**TGGT1_320020 (Transporter, major facilitator family protein), Toxoplasma gondii**

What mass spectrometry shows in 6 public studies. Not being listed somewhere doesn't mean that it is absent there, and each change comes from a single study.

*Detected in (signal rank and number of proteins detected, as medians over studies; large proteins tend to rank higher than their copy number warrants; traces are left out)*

* tachyzoites; no. 360 of 4400 (3 studies, 350 to 740)
* cultured cells; no. 600 of 2600 (1 study)

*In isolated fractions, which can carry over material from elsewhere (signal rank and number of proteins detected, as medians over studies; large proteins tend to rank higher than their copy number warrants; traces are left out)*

* tachyzoites, ectosomes; no. 63 of 230 (1 study)
* tachyzoites, exosomes; no. 90 of 320 (1 study)

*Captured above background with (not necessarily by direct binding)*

* SDHB-HA pull-down vs QCR2-HA pull-down — anti-HA immunoprecipitations from Toxoplasma gondii tachyzoites — 2.8-fold (n=4)